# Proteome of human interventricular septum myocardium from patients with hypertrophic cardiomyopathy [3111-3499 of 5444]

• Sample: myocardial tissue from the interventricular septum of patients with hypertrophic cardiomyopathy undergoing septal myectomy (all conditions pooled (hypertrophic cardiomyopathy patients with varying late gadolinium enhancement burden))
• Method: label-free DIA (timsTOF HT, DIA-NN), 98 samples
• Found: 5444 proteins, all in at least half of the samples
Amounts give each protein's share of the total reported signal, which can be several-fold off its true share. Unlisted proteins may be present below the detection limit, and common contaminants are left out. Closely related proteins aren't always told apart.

3111. XPO4 [Q9C0E2]; 19 ppm
3112. SF1 [Q15637]; 19 ppm
3113. GNAI3 [P08754]; 19 ppm
3114. PLOD1 [Q02809]; 19 ppm
3115. TRAPPC2L [Q9UL33]; 19 ppm
3116. NFKB1 [P19838]; 19 ppm
3117. PACSIN1 [Q9BY11]; 19 ppm
3118. SH3GL2 [Q99962]; 19 ppm
3119. TRRAP [Q9Y4A5]; 19 ppm, found in 90 of 98
3120. EXOC6B [Q9Y2D4]; 19 ppm
3121. FASTKD5 [Q7L8L6]; 19 ppm, found in 97 of 98
3122. TCOF1 [Q13428]; 19 ppm
3123. PLXNB2 [O15031]; 19 ppm
3124. GOLGA2 [Q08379]; 19 ppm
3125. NRM [Q8IXM6]; 19 ppm, found in 97 of 98
3126. DMTN [Q08495]; 19 ppm
3127. TAF15 [Q92804]; 19 ppm
3128. EHHADH [Q08426]; 19 ppm
3129. TMEM38B [Q9NVV0]; 19 ppm
3130. GLIPR2 [Q9H4G4]; 19 ppm
3131. Mgu [P10746]; 19 ppm
3132. HM13 [Q8TCT9]; 19 ppm
3133. SVIP [Q8NHG7]; 19 ppm, found in 85 of 98
3134. PHYHD1 [Q5SRE7]; 19 ppm
3135. UGDH [O60701]; 19 ppm
3136. VAT1L [Q9HCJ6]; 19 ppm
3137. PTK2 [Q05397]; 19 ppm
3138. C1orf198 [Q9H425]; 19 ppm
3139. MOB2 [Q70IA6]; 19 ppm
3140. ICAM1 [P05362]; 19 ppm
3141. MAPK9 [P45984]; 19 ppm, found in 97 of 98
3142. BABAM2 [Q9NXR7]; 19 ppm
3143. MYDGF [Q969H8]; 19 ppm
3144. MMS19 [Q96T76]; 19 ppm, found in 97 of 98
3145. ELMOD2 [Q8IZ81]; 19 ppm, found in 97 of 98
3146. EFEMP2 [O95967]; 19 ppm
3147. PPM1B [O75688]; 19 ppm
3148. HABP2 [Q14520]; 19 ppm
3149. CHMP2B [Q9UQN3]; 19 ppm, found in 97 of 98
3150. CHMP5 [Q9NZZ3]; 19 ppm
3151. LUZP1 [Q86V48]; 19 ppm
3152. MYCBP [Q99417]; 19 ppm
3153. RHEB [Q15382]; 19 ppm
3154. PRCP [P42785]; 19 ppm
3155. RAP2B [P61225]; 19 ppm
3156. WASHC3 [Q9Y3C0]; 19 ppm
3157. C2 [P06681]; 19 ppm
3158. RRAGC [Q9HB90]; 19 ppm
3159. ALG13 [Q9NP73]; 19 ppm
3160. WDR13 [Q9H1Z4]; 19 ppm
3161. HTRA1 [Q92743]; 19 ppm
3162. MTHFS [P49914]; 19 ppm
3163. UBL7 [Q96S82]; 19 ppm, found in 95 of 98
3164. COTL1 [Q14019]; 19 ppm
3165. G3BP1 [Q13283]; 19 ppm
3166. URM1 [Q9BTM9]; 19 ppm, found in 95 of 98
3167. COG6 [Q9Y2V7]; 19 ppm
3168. FHOD3 [Q2V2M9]; 19 ppm
3169. SRRM2 [Q9UQ35]; 19 ppm
3170. ARF6 [P62330]; 19 ppm
3171. TBC1D24 [Q9ULP9]; 18 ppm
3172. ADAMTSL5 [Q6ZMM2]; 18 ppm
3173. TXNIP [Q9H3M7]; 18 ppm, found in 96 of 98
3174. MRI1 [Q9BV20]; 18 ppm
3175. MRPS21 [P82921]; 18 ppm
3176. MYOC [Q99972]; 18 ppm, found in 95 of 98
3177. PAXX [Q9BUH6]; 18 ppm
3178. RNF126 [Q9BV68]; 18 ppm, found in 86 of 98
3179. EPM2AIP1 [Q7L775]; 18 ppm
3180. BIN1 [O00499]; 18 ppm
3181. EIF4E3 [Q8N5X7]; 18 ppm
3182. APOB [P04114]; 18 ppm
3183. LAMTOR5 [O43504]; 18 ppm, found in 96 of 98
3184. NDE1 [Q9NXR1]; 18 ppm
3185. UBE4B [O95155]; 18 ppm
3186. PORCN [Q9H237]; 18 ppm, found in 96 of 98
3187. ALPK3 [Q96L96]; 18 ppm
3188. SRSF5 [Q13243]; 18 ppm
3189. CYB5R2 [Q6BCY4]; 18 ppm, found in 94 of 98
3190. BRK1 [Q8WUW1]; 18 ppm, found in 97 of 98
3191. ANKZF1 [Q9H8Y5]; 18 ppm
3192. CELF1 [Q92879]; 18 ppm, found in 97 of 98
3193. NTN4 [Q9HB63]; 18 ppm
3194. PBDC1 [Q9BVG4]; 18 ppm
3195. EXOC7 [Q9UPT5]; 18 ppm
3196. RASIP1 [Q5U651]; 18 ppm
3197. PRG4 [Q92954]; 18 ppm, found in 80 of 98
3198. KCTD10 [Q9H3F6]; 18 ppm, found in 97 of 98
3199. UFSP2 [Q9NUQ7]; 18 ppm
3200. CCDC50 [Q8IVM0]; 18 ppm
3201. ABI1 [Q8IZP0]; 18 ppm
3202. NUP98 [P52948]; 18 ppm
3203. RPRD1B [Q9NQG5]; 18 ppm
3204. SMAD4 [Q13485]; 18 ppm
3205. EIF2B4 [Q9UI10]; 18 ppm
3206. DDX6 [P26196]; 18 ppm
3207. ALKBH7 [Q9BT30]; 18 ppm
3208. PLD3 [Q8IV08]; 18 ppm
3209. AP3B1 [O00203]; 18 ppm
3210. RAB35 [Q15286]; 18 ppm
3211. CCDC124 [Q96CT7]; 18 ppm, found in 97 of 98
3212. RPIA [P49247]; 18 ppm
3213. MAGED2 [Q9UNF1]; 18 ppm
3214. HDAC2 [Q92769]; 18 ppm
3215. PPP1CC [P36873]; 18 ppm
3216. CBFB [Q13951]; 18 ppm, found in 96 of 98
3217. SCO2 [O43819]; 18 ppm
3218. PLPP3 [O14495]; 18 ppm
3219. TIMM17B [O60830]; 18 ppm
3220. PPP4C [P60510]; 18 ppm, found in 91 of 98
3221. SLC12A2 [P55011]; 18 ppm, found in 96 of 98
3222. DEK [P35659]; 18 ppm
3223. MRPL33 [O75394]; 18 ppm, found in 96 of 98
3224. KLC4 [Q9NSK0]; 18 ppm
3225. RNF7 [Q9UBF6]; 18 ppm, found in 96 of 98
3226. RILPL1 [Q5EBL4]; 18 ppm
3227. CEFIP [Q711Q0]; 18 ppm
3228. HK2 [P52789]; 18 ppm
3229. HSD17B11 [Q8NBQ5]; 18 ppm
3230. ABCF2 [Q9UG63]; 18 ppm
3231. TBCEL [Q5QJ74]; 18 ppm, found in 97 of 98
3232. A0A5C2G285 IGL c1577_light_IGKV1D-39_IGKJ1; 18 ppm, found in 88 of 98
3233. FADS3 [Q9Y5Q0]; 18 ppm
3234. PPM1H [Q9ULR3]; 18 ppm, found in 93 of 98
3235. CUTC [Q9NTM9]; 18 ppm
3236. TANC1 [Q9C0D5]; 18 ppm
3237. ZFYVE19 [Q96K21]; 18 ppm, found in 95 of 98
3238. ACOX1 [Q15067]; 18 ppm
3239. CLIC2 [O15247]; 18 ppm
3240. VMA12 [Q8N511]; 18 ppm, found in 93 of 98
3241. SETD7 [Q8WTS6]; 18 ppm
3242. APOC2 [P02655]; 18 ppm, found in 97 of 98
3243. RAB3A [P20336]; 18 ppm
3244. CLINT1 [Q14677]; 18 ppm
3245. PEX11B [O96011]; 18 ppm
3246. RNASET2 [O00584]; 18 ppm, found in 96 of 98
3247. MMGT1 [Q8N4V1]; 18 ppm
3248. CHKB [Q9Y259]; 18 ppm
3249. OAT [P04181]; 18 ppm
3250. COMMD6 [Q7Z4G1]; 18 ppm
3251. TAP1 [Q03518]; 18 ppm
3252. TNIP1 [Q15025]; 18 ppm, found in 85 of 98
3253. AP2A2 [O94973]; 18 ppm
3254. LMOD1 [P29536]; 18 ppm
3255. CCDC8 [Q9H0W5]; 18 ppm, found in 94 of 98
3256. FNTB [P49356]; 18 ppm
3257. CRBN [Q96SW2]; 18 ppm
3258. RAB8A [P61006]; 18 ppm
3259. PLXDC2 [Q6UX71]; 18 ppm
3260. YAP1 [P46937]; 18 ppm, found in 97 of 98
3261. NNMT [P40261]; 18 ppm
3262. CPSF7 [Q8N684]; 17 ppm
3263. MIA3 [Q5JRA6]; 17 ppm
3264. THYN1 [Q9P016]; 17 ppm
3265. LIAS [O43766]; 17 ppm
3266. ATP6AP1 [Q15904]; 17 ppm, found in 97 of 98
3267. ZNRD2 [O60232]; 17 ppm
3268. TPD52 [P55327]; 17 ppm
3269. RBP1 [P09455]; 17 ppm
3270. TSC2 [P49815]; 17 ppm, found in 97 of 98
3271. EXOC1 [Q9NV70]; 17 ppm
3272. FLAD1 [Q8NFF5]; 17 ppm
3273. SNCG [O76070]; 17 ppm
3274. LGMN [Q99538]; 17 ppm
3275. EPB41 [P11171]; 17 ppm
3276. DUSP13B [Q9UII6]; 17 ppm, found in 97 of 98
3277. CCAR1 [Q8IX12]; 17 ppm
3278. ABCB4 [P21439]; 17 ppm, found in 80 of 98
3279. CHMP4A [Q9BY43]; 17 ppm
3280. COMMD1 [Q8N668]; 17 ppm
3281. AKT1 [P31749]; 17 ppm
3282. GCAT [O75600]; 17 ppm, found in 90 of 98
3283. COX4I2 [Q96KJ9]; 17 ppm, found in 94 of 98
3284. A0A7S5EVF5 IGH c3481_heavy_IGHV3-73_IGHD3-10_IGHJ5; 17 ppm, found in 88 of 98
3285. GADD45GIP1 [Q8TAE8]; 17 ppm
3286. MYH7B [A7E2Y1]; 17 ppm, found in 96 of 98
3287. SEMA3C [Q99985]; 17 ppm
3288. WASH3P/WASH2P [C4AMC7]; 17 ppm, found in 93 of 98
3289. MUL1 [Q969V5]; 17 ppm
3290. DOK7 [Q18PE1]; 17 ppm
3291. SMARCD3 [Q6STE5]; 17 ppm, found in 97 of 98
3292. EGFLAM [Q63HQ2]; 17 ppm
3293. TTLL12 [Q14166]; 17 ppm
3294. ZHX2 [Q9Y6X8]; 17 ppm, found in 82 of 98
3295. WDR26 [Q9H7D7]; 17 ppm
3296. STRIP2 [Q9ULQ0]; 17 ppm
3297. TARS2 [Q9BW92]; 17 ppm
3298. HBS1L [Q9Y450]; 17 ppm
3299. DCAF6 [Q58WW2]; 17 ppm
3300. ACOX3 [O15254]; 17 ppm
3301. NUDCD2 [Q8WVJ2]; 17 ppm
3302. TMEM9B [Q9NQ34]; 17 ppm, found in 97 of 98
3303. SEL1L [Q9UBV2]; 17 ppm
3304. KYAT1 [Q16773]; 17 ppm
3305. TEFM [Q96QE5]; 17 ppm
3306. STAMBP [O95630]; 17 ppm
3307. VPS35L [Q7Z3J2]; 17 ppm
3308. PAFAH1B3 [Q15102]; 17 ppm
3309. PLA2G4C [Q9UP65]; 17 ppm, found in 96 of 98
3310. UBR3 [Q6ZT12]; 17 ppm
3311. HSPA12A [O43301]; 17 ppm
3312. PPTC7 [Q8NI37]; 17 ppm
3313. PDZD11 [Q5EBL8]; 17 ppm, found in 95 of 98
3314. ERLEC1 [Q96DZ1]; 17 ppm
3315. COLGALT1 [Q8NBJ5]; 17 ppm
3316. ABR [Q12979]; 17 ppm
3317. ATL2 [Q8NHH9]; 17 ppm
3318. TATDN3 [Q17R31]; 17 ppm
3319. RAB23 [Q9ULC3]; 17 ppm
3320. MCAT [Q8IVS2]; 17 ppm
3321. SEC62 [Q99442]; 17 ppm
3322. BICD2 [Q8TD16]; 17 ppm
3323. YIPF4 [Q9BSR8]; 17 ppm, found in 94 of 98
3324. MRC1 [P22897]; 17 ppm
3325. SKIC2 [Q15477]; 17 ppm
3326. PHLDB1 [Q86UU1]; 17 ppm
3327. UNC13D [Q70J99]; 17 ppm, found in 87 of 98
3328. OSTM1 [Q86WC4]; 17 ppm, found in 97 of 98
3329. TRAPPC1 [Q9Y5R8]; 17 ppm
3330. PLEKHA7 [Q6IQ23]; 17 ppm
3331. SH3BGRL2 [Q9UJC5]; 17 ppm
3332. B4DLA1 cDNA FLJ53453, highly similar to EH-domain-containing protein 2; 17 ppm
3333. TKFC [Q3LXA3]; 17 ppm
3334. PDE12 [Q6L8Q7]; 17 ppm
3335. RELA [Q04206]; 17 ppm
3336. PPIE [Q9UNP9]; 17 ppm
3337. SDSL [Q96GA7]; 17 ppm
3338. RPS6KA3 [P51812]; 17 ppm
3339. TBCE [Q15813]; 17 ppm
3340. ACOT2 [P49753]; 17 ppm, found in 97 of 98
3341. ADAM10 [O14672]; 17 ppm
3342. SMU1 [Q2TAY7]; 17 ppm
3343. PHKG2 [P15735]; 16 ppm
3344. STAM2 [O75886]; 16 ppm, found in 91 of 98
3345. DGUOK [Q16854]; 16 ppm, found in 96 of 98
3346. EMC3 [Q9P0I2]; 16 ppm
3347. SRP54 [P61011]; 16 ppm
3348. PSME4 [Q14997]; 16 ppm
3349. SEC23IP [Q9Y6Y8]; 16 ppm
3350. LRIG1 [Q96JA1]; 16 ppm, found in 93 of 98
3351. TMEM223 [A0PJW6]; 16 ppm, found in 97 of 98
3352. CDK18 [Q07002]; 16 ppm
3353. JAGN1 [Q8N5M9]; 16 ppm
3354. HERC2 [O95714]; 16 ppm, found in 97 of 98
3355. COMMD8 [Q9NX08]; 16 ppm
3356. CERS2 [Q96G23]; 16 ppm, found in 97 of 98
3357. ATG3 [Q9NT62]; 16 ppm
3358. MLST8 [Q9BVC4]; 16 ppm
3359. FMR1 [Q06787]; 16 ppm
3360. PLVAP [Q9BX97]; 16 ppm
3361. RUFY1 [Q96T51]; 16 ppm
3362. RDH11 [Q8TC12]; 16 ppm
3363. MTUS2 [Q5JR59]; 16 ppm
3364. NUDCD3 [Q8IVD9]; 16 ppm
3365. DPP4 [P27487]; 16 ppm
3366. PNP [P00491]; 16 ppm
3367. GMPS [P49915]; 16 ppm
3368. MTX3 [Q5HYI7]; 16 ppm
3369. ITCH [Q96J02]; 16 ppm
3370. CTSA [P10619]; 16 ppm
3371. CASP3 [P42574]; 16 ppm
3372. INPPL1 [O15357]; 16 ppm
3373. DPYSL4 [O14531]; 16 ppm, found in 97 of 98
3374. CCDC175 [P0C221]; 16 ppm, found in 81 of 98
3375. RHOB [P62745]; 16 ppm
3376. MOB1B [Q7L9L4]; 16 ppm
3377. FBXO40 [Q9UH90]; 16 ppm, found in 97 of 98
3378. FDX2 [Q6P4F2]; 16 ppm
3379. TPCN1 [Q9ULQ1]; 16 ppm
3380. RICTOR [Q6R327]; 16 ppm, found in 97 of 98
3381. RBCK1 [Q9BYM8]; 16 ppm
3382. CREB1 [P16220]; 16 ppm
3383. BABAM1 [Q9NWV8]; 16 ppm
3384. LSM2 [Q9Y333]; 16 ppm
3385. STX8 [Q9UNK0]; 16 ppm
3386. COL16A1 [Q07092]; 16 ppm, found in 96 of 98
3387. PSMB9 [P28065]; 16 ppm
3388. SLC35F6 [Q8N357]; 16 ppm
3389. DUSP23 [Q9BVJ7]; 16 ppm
3390. NUP58 [Q9BVL2]; 16 ppm, found in 94 of 98
3391. SMYD5 [Q6GMV2]; 16 ppm
3392. COMMD10 [Q9Y6G5]; 16 ppm
3393. ALDH16A1 [Q8IZ83]; 16 ppm
3394. ATE1 [O95260]; 16 ppm
3395. SULT1A3/SULT1A4 [P0DMM9]; 16 ppm
3396. VKORC1L1 [Q8N0U8]; 16 ppm
3397. RPTOR [Q8N122]; 16 ppm, found in 97 of 98
3398. MYO1B [O43795]; 16 ppm
3399. FKBP5 [Q13451]; 16 ppm
3400. VSNL1 [P62760]; 16 ppm
3401. RAB2B [Q8WUD1]; 16 ppm, found in 96 of 98
3402. AP3D1 [O14617]; 16 ppm
3403. SDC2 [P34741]; 16 ppm
3404. MAPDA [Q6DHV7]; 16 ppm
3405. GMPPA [Q96IJ6]; 16 ppm
3406. WDR44 [Q5JSH3]; 16 ppm
3407. MMAA [Q8IVH4]; 16 ppm
3408. RCN3 [Q96D15]; 16 ppm
3409. ERN1 [O75460]; 16 ppm, found in 95 of 98
3410. NUP133 [Q8WUM0]; 16 ppm
3411. CNBP [P62633]; 16 ppm
3412. ERAP2 [Q6P179]; 16 ppm, found in 71 of 98
3413. BZW1 [Q7L1Q6]; 16 ppm
3414. MDC1 [Q14676]; 16 ppm, found in 86 of 98
3415. GSTM1 [P09488]; 16 ppm, found in 80 of 98
3416. GALM [Q96C23]; 16 ppm
3417. PLCXD3 [Q63HM9]; 16 ppm
3418. DNAJB1 [P25685]; 16 ppm
3419. DDO [Q99489]; 16 ppm
3420. ATXN2 [Q99700]; 16 ppm
3421. MRPL18 [Q9H0U6]; 16 ppm
3422. PTMA [P06454]; 16 ppm
3423. BTF3 [P20290]; 16 ppm
3424. CSNK1E [P49674]; 16 ppm
3425. MRPL3 [P09001]; 16 ppm, found in 97 of 98
3426. BUB1 [O43683]; 16 ppm, found in 71 of 98
3427. DCLK2 [Q8N568]; 16 ppm
3428. TFCP2 [Q12800]; 16 ppm, found in 83 of 98
3429. COA5 [Q86WW8]; 16 ppm
3430. MRPL48 [Q96GC5]; 16 ppm
3431. WDR82 [Q6UXN9]; 16 ppm
3432. HMBS [P08397]; 15 ppm
3433. RPS6KA2 [Q15349]; 15 ppm, found in 93 of 98
3434. MRPL55 [Q7Z7F7]; 15 ppm
3435. GSTT2B [P0CG30]; 15 ppm, found in 89 of 98
3436. GALE [Q14376]; 15 ppm, found in 96 of 98
3437. STAT5B [P51692]; 15 ppm
3438. SEPTIN6 [Q14141]; 15 ppm
3439. LSM1 [O15116]; 15 ppm, found in 97 of 98
3440. GBP2 [P32456]; 15 ppm, found in 92 of 98
3441. KLHDC8B [Q8IXV7]; 15 ppm
3442. FAF2 [Q96CS3]; 15 ppm
3443. SIPA1L2 [Q9P2F8]; 15 ppm
3444. GALNT2 [Q10471]; 15 ppm
3445. SMAP1 [Q8IYB5]; 15 ppm
3446. POGLUT3 [Q7Z4H8]; 15 ppm
3447. HNMT [P50135]; 15 ppm, found in 97 of 98
3448. AHCYL1 [O43865]; 15 ppm
3449. CPTP [Q5TA50]; 15 ppm, found in 97 of 98
3450. PLPP7 [Q8NBV4]; 15 ppm
3451. USP28 [Q96RU2]; 15 ppm
3452. SLC25A42 [Q86VD7]; 15 ppm, found in 96 of 98
3453. PDCD4 [Q53EL6]; 15 ppm
3454. GATB [O75879]; 15 ppm
3455. SPPL2A [Q8TCT8]; 15 ppm, found in 97 of 98
3456. MPDU1 [O75352]; 15 ppm
3457. BAK1 [Q16611]; 15 ppm, found in 97 of 98
3458. TPPP [O94811]; 15 ppm
3459. CADPS [Q9ULU8]; 15 ppm
3460. COA7 [Q96BR5]; 15 ppm
3461. NHP2 [Q9NX24]; 15 ppm, found in 97 of 98
3462. YES1 [P07947]; 15 ppm
3463. NOP56 [O00567]; 15 ppm
3464. PLIN5 [Q00G26]; 15 ppm
3465. PLXNA1 [Q9UIW2]; 15 ppm
3466. DCTPP1 [Q9H773]; 15 ppm
3467. TSC22D2 [O75157]; 15 ppm, found in 97 of 98
3468. TRMT112 [Q9UI30]; 15 ppm
3469. A0A5C2GDE0 IG c617_heavy_IGHV1-69_IGHD6-6_IGHJ1; 15 ppm, found in 73 of 98
3470. S100B [P04271]; 15 ppm, found in 96 of 98
3471. ZNF428 [Q96B54]; 15 ppm
3472. IGKV1-39/IGKV1D-39 [P01597]; 15 ppm, found in 79 of 98
3473. CDC42BPB [Q9Y5S2]; 15 ppm
3474. AGFG1 [P52594]; 15 ppm
3475. SETD3 [Q86TU7]; 15 ppm
3476. TIAL1 [Q01085]; 15 ppm
3477. ARIH2 [O95376]; 15 ppm
3478. DNAJC13 [O75165]; 15 ppm
3479. SEPHS1 [P49903]; 15 ppm
3480. CYBB [P04839]; 15 ppm
3481. CALCOCO1 [Q9P1Z2]; 15 ppm
3482. HSPBP1 [Q9NZL4]; 15 ppm
3483. MRS2 [Q9HD23]; 15 ppm, found in 87 of 98
3484. MYEF2 [Q9P2K5]; 15 ppm
3485. F12 [P00748]; 15 ppm
3486. SERPINA6 [P08185]; 15 ppm
3487. ITGB4 [P16144]; 15 ppm
3488. ADAM17 [P78536]; 15 ppm
3489. TRMT61B [Q9BVS5]; 15 ppm
3490. EIF2B1 [Q14232]; 15 ppm
3491. GATC [O43716]; 15 ppm
3492. PDE6D [O43924]; 15 ppm
3493. A0A5C2G4J9 IGL c2875_light_IGKV1-6_IGKJ2; 15 ppm, found in 93 of 98
3494. PBLD [P30039]; 15 ppm, found in 97 of 98
3495. SMOC2 [Q9H3U7]; 15 ppm, found in 78 of 98
3496. NHERF1 [O14745]; 15 ppm
3497. HTATSF1 [O43719]; 15 ppm
3498. RAB34 [Q9BZG1]; 15 ppm, found in 89 of 98
3499. AGO1 [Q9UL18]; 15 ppm